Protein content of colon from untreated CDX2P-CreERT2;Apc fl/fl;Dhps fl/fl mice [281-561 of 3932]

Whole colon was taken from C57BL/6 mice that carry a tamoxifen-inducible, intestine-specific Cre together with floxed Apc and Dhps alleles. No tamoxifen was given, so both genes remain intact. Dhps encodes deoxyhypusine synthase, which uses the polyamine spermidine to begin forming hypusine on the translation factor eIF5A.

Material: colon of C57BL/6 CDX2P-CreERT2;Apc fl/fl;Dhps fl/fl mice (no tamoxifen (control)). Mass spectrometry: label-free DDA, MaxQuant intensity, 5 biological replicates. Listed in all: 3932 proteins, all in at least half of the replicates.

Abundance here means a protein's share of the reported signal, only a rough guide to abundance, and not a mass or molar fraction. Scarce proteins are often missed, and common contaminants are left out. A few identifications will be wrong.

281. Etfb	0.056%
282. Ces1d	0.056%
283. Cops7b	0.055%
284. Clca1	0.055%
285. C3	0.055%
286. Immt	0.055%
287. Jup	0.054%
288. Hspe1	0.054%
289. Anxa3	0.053%
290. Rpl15	0.053%
291. Clic1	0.053%
292. Slc25a4	0.053%
293. Ddx5	0.053%
294. Rps11	0.052%
295. Ugp2	0.052%
296. Akr1a1	0.052%
297. Pgm1	0.052%
298. Anxa11	0.052%
299. Rpl10a	0.052%
300. Rps19	0.052%
301. Rpl18	0.052%
302. Cct6a	0.051%
303. Fabp4	0.051%
304. Sfpq	0.051%
305. Cyb5r3	0.051%
306. Flnc	0.05%
307. Aoc3	0.05%
308. Fh	0.05%
309. Myo1d	0.05%
310. Rpl5	0.05%
311. Park7	0.05%
312. Ctnnd1	0.049%
313. Hadhb	0.049%
314. Rpl9	0.048%
315. Serbp1	0.048%
316. Aldh1a1	0.048%
317. Pabpc1	0.048%
318. Myo6	0.048%
319. Ddx39b	0.048%
320. Sult1a1	0.048%
321. Pnp	0.048%
322. Rpl12	0.048%
323. Atp2a2	0.047%
324. Hspa4	0.047%
325. Atic	0.047%
326. Lap3	0.047%
327. Cct4	0.047%
328. Pfkp	0.046%
329. Pdxdc1	0.046%
330. Lpp	0.046%
331. Stip1	0.046%
332. Acsf2	0.046%
333. Cct5	0.046%
334. Snd1	0.045%
335. Actr2	0.045%
336. Pdia6	0.045%
337. Hspb1	0.045%
338. Cyc1	0.045%
339. Rpl27	0.045%
340. Ces2c	0.045%
341. Dnttip2	0.045%
342. Rps15a	0.044%
343. Dhx9	0.044%
344. Tpt1	0.044%
345. Ddx3x/D1Pas1	0.044%
346. Copb1	0.044%
347. Gnb1	0.044%
348. Cotl1	0.044%
349. Ctnnb1	0.044%
350. Itgb1	0.043%
351. Capza2	0.043%
352. H2-D1/H2-L	0.043%
353. Srsf3	0.042%
354. Mgst3	0.042%
355. Ywhaq	0.042%
356. Samhd1	0.042%
357. Ywhag	0.042%
358. Esd	0.042%
359. Ddost	0.042%
360. Rab11b	0.042%
361. Sri	0.042%
362. Rpl17	0.042%
363. Vdac3	0.042%
364. Hnrnpa1	0.042%
365. Gstm2	0.042%
366. Ywhah	0.042%
367. Pdcd6ip	0.042%
368. Tcp1	0.042%
369. Sult1d1	0.041%
370. Ppp1cb	0.041%
371. Golm1	0.041%
372. Lima1	0.041%
373. Pzp	0.041%
374. Hyou1	0.041%
375. Iqgap2	0.041%
376. Rps17	0.041%
377. Npm1	0.04%
378. Rplp2	0.04%
379. Prdx3	0.04%
380. G6pdx	0.04%
381. Rpl14	0.04%
382. Rpl8	0.04%
383. Hnrnpf	0.04%
384. Hpx	0.04%
385. Gnai2	0.04%
386. Hdlbp	0.039%
387. Cct7	0.039%
388. Misp	0.039%
389. Wars1	0.039%
390. Acadvl	0.039%
391. Serpinh1	0.039%
392. Cbr3	0.039%
393. Suclg1	0.039%
394. Krt7	0.038%
395. Hnrnpl	0.038%
396. Ndufs1	0.038%
397. Pygm	0.038%
398. Rpl10/Rpl10l	0.038%
399. Psma1	0.038%
400. Rap1b	0.038%
401. Smtn	0.038%
402. Pc	0.038%
403. Rps20	0.038%
404. Eno3	0.038%
405. Pfkl	0.038%
406. Kpnb1	0.037%
407. Ap2b1	0.037%
408. Bsg	0.037%
409. Cox6b1	0.037%
410. Psma7	0.037%
411. Rps6	0.037%
412. Psma6	0.037%
413. Atp2a1	0.037%
414. Tm9sf2	0.037%
415. Gpa33	0.037%
416. Rps6ka1	0.037%
417. Apoa1	0.037%
418. Pa2g4	0.036%
419. Eprs1	0.036%
420. Rnh1	0.036%
421. Uqcrfs1	0.036%
422. Copb2	0.036%
423. Hsd11b2	0.036%
424. Gsdmc2	0.036%
425. Capzb	0.036%
426. Rhoa	0.036%
427. Hnrnpab	0.035%
428. Hk2	0.035%
429. Plcb3	0.035%
430. Eif3a	0.035%
431. Gale	0.035%
432. Hspa1a/Hspa1b	0.035%
433. Fkbp4	0.035%
434. Gsr	0.035%
435. Aco1	0.035%
436. Letm1	0.035%
437. Oxct1	0.035%
438. Cav1	0.035%
439. Ces2e	0.034%
440. Ftl1	0.034%
441. B4galnt2	0.034%
442. Cdc42	0.034%
443. Hnrnpd	0.034%
444. Vars1	0.034%
445. H1-1	0.034%
446. Copg1	0.034%
447. Uggt1	0.034%
448. Arpc4	0.034%
449. Upp1	0.033%
450. Ube2l3	0.033%
451. Txnrd1	0.033%
452. Psmd2	0.033%
453. Ybx1	0.033%
454. Macroh2a1	0.033%
455. Nucb1	0.033%
456. Serpina1d	0.033%
457. Ttr	0.033%
458. Adh5	0.033%
459. Rpl11	0.033%
460. Arpc2	0.033%
461. Vat1	0.033%
462. Got1	0.033%
463. Eef1d	0.033%
464. Ckap4	0.033%
465. Rps10	0.033%
466. Rps5	0.032%
467. Fermt2	0.032%
468. Tst	0.032%
469. Stat1	0.032%
470. Rpl21	0.032%
471. Pdlim7	0.032%
472. Uqcrb	0.032%
473. Hnrnpc	0.032%
474. Acadm	0.032%
475. Glo1	0.032%
476. Psma5	0.032%
477. Dcn	0.032%
478. Gbp2	0.032%
479. Fth1	0.031%
480. Calu	0.031%
481. Myo1c	0.031%
482. Acaa1a	0.031%
483. H2-Ab1	0.031%
484. Rpl31	0.031%
485. Cand1	0.031%
486. Rpl24	0.031%
487. Cdh1	0.031%
488. Psmd11	0.031%
489. Tuba1a	0.031%
490. Syncrip	0.031%
491. Tpm4	0.031%
492. Rab7a	0.031%
493. Rpl30	0.03%
494. Ilk	0.03%
495. Sucla2	0.03%
496. Niban1	0.03%
497. C5	0.03%
498. Sod2	0.03%
499. Nmes1	0.03%
500. Me2	0.03%
501. Coro1b	0.03%
502. Rpl23a	0.03%
503. Anxa7	0.03%
504. Echs1	0.03%
505. Rpl27a	0.03%
506. Cndp2	0.03%
507. Npepps	0.03%
508. Lrrc59	0.03%
509. Bdh1	0.03%
510. Bpnt1	0.029%
511. Dpp3	0.029%
512. Sdhb	0.029%
513. Rpl35a	0.029%
514. Rpl35	0.029%
515. Tppp3	0.029%
516. Atp5f1d	0.029%
517. Slmap	0.029%
518. Lasp1	0.029%
519. Tubb2b	0.029%
520. Muc2	0.029%
521. Rab6a/Rab6b	0.029%
522. Acox1	0.029%
523. Rab2a	0.029%
524. Rpl38	0.029%
525. Psmb1	0.029%
526. Rpl34	0.029%
527. Serpinc1	0.029%
528. Aldh9a1	0.029%
529. Rab14	0.029%
530. Arcn1	0.028%
531. Atp6v1a	0.028%
532. Gss	0.028%
533. H2az2/H2az1	0.028%
534. Cstb	0.028%
535. Ube2n	0.028%
536. Cttn	0.028%
537. Kif5b	0.028%
538. Nars1	0.028%
539. Rps12	0.028%
540. Coro1a	0.028%
541. Rpl13a	0.028%
542. Maob	0.028%
543. Oat	0.027%
544. Ak3	0.027%
545. Psma4	0.027%
546. Rpl23	0.027%
547. Supv3l1	0.027%
548. Gne	0.027%
549. Myl11	0.027%
550. Parva	0.027%
551. Sult1b1	0.027%
552. Erap1	0.027%
553. Ak2	0.027%
554. Psma2	0.027%
555. Serpinb5	0.026%
556. Palld	0.026%
557. Pitpna	0.026%
558. Tspan8	0.026%
559. Sec31a	0.026%
560. Ces1	0.026%
561. Mthfd1	0.026%